KIAA1468, LisH domain and HEAT repeat-containing protein KIAA1468 in Homo sapiens

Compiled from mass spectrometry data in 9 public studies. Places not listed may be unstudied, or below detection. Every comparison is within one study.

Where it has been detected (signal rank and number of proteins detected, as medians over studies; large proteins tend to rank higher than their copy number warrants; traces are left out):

brain microvascular endothelial cells; #3100 of 4900 (1 study)
NALM-6 cells; #4300 of 8100 (1 study)
K562 cells; #4500 of 8100 (1 study)

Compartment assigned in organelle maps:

cytosol; NCI-H2009 cells

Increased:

paraquat (100 µM, 24 h) vs untreated [primary human brain microvascular endothelial cells]: 7.1× (n=3)

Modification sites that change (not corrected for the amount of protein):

S170 phosphorylation (A0A2R8Y566): copanlisib plus subasumstat (24 h) vs vehicle control (24 h) [human pancreatic ductal adenocarcinoma cells]: 2.5× higher (n=3)
S180 phosphorylation (A0A2R8Y566): 4 days vs 0 min of differentiation [human pluripotent stem cells differentiating into cerebral organoids]: 1.4× lower (n=4)
S180 phosphorylation (A0A2R8Y566): 8 days vs 0 min of differentiation [human pluripotent stem cells differentiating into cerebral organoids]: 1.6× lower (n=4)
S182 phosphorylation (A0A2R8Y566): 4 days vs 0 min of differentiation [human pluripotent stem cells differentiating into cerebral organoids]: 1.6× lower (n=4)
S182 phosphorylation (A0A2R8Y566): 8 days vs 0 min of differentiation [human pluripotent stem cells differentiating into cerebral organoids]: 1.6× lower (n=4)
S193 phosphorylation (A0A2R8Y566): vvDD-IL2 vaccinia virus infection vs mock [human PANC-1 pancreatic carcinoma cells]: 1.3× lower (n=4)
S453 phosphorylation (A0A075B785): kinase-dead DYRK1A(K188R)-SFB vs wild-type DYRK1A-SFB overexpression [human RPE-1 retinal pigment epithelial cells]: 1.8× higher (n=4)
S453 phosphorylation (A0A2R8Y566): SCF (30 min) vs untreated [human skin-derived mast cells cultured from skin]: 1.8× lower (n=3)
S453 phosphorylation (A0A2R8Y566): SCF (30 min) vs untreated [human skin-derived mast cells cultured from foreskin tissue]: 1.8× lower (n=3)